lamp1 (Lysosomal-associated membrane protein 1b), Danio rerio

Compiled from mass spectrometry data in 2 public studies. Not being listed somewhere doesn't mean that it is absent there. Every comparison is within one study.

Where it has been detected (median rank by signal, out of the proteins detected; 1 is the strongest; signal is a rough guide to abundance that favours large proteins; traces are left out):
larval trunk | no. 940 of 5700 (1 study)
ventricle | no. 1600 of 5000 (1 study)
atrium | no. 2500 of 5300 (1 study)